CCT4 T-complex protein 1 subunit delta in Canis lupus [F1Q331]

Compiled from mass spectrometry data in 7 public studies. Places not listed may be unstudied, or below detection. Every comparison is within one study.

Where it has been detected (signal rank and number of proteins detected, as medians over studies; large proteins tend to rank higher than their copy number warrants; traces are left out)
- SI-6 cells (Canis lupus familiaris with Influenza A virus) [no. 130 of 1300 (1 study)]
- MDCK cells (Canis lupus familiaris with Influenza A virus) [no. 140 of 1300 (1 study)]
- endothelial colony-forming cells [no. 560 of 7200 (1 study)]
- mammary tumor [no. 530 of 2000 (1 study)]

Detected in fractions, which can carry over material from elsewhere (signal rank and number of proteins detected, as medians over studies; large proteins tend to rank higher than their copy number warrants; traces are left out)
- MDCK cells, extracellular vesicles [no. 74 of 780 (1 study)]
- dog uterine stromal cells, extracellular vesicles [no. 200 of 2200 (1 study)]
- adipose-derived mesenchymal stem cells, culture medium [no. 140 of 770 (1 study)]
- jejunum, mucus [no. 500 of 3500 (1 study)]
- ileum, mucus [no. 520 of 3100 (1 study)]
- distal colon, mucus [no. 580 of 3600 (1 study)]
- duodenum, mucus [no. 620 of 3300 (1 study)]
- proximal colon, mucus [no. 620 of 3200 (1 study)]
- cecum, mucus [no. 690 of 2700 (1 study)]